== Aedes aegypti Saccharopine dehydrogenase NADP binding domain-containing protein (5576348) [Q17GX0] ==

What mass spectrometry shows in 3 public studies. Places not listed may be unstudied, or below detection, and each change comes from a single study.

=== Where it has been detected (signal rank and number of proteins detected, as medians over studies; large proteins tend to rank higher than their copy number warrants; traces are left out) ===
- embryo (Aedes aegypti with Wolbachia pipientis)	rank 81 of 1000 (1 study)
- testis (Aedes aegypti with Wolbachia pipientis)	rank 520 of 2400 (1 study)
- larva	rank 340 of 860 (1 study)
- midgut	rank 830 of 2900 (1 study)

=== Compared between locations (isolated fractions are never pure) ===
- early embryo vs testis, in Aedes aegypti: 3.2x higher (n=3)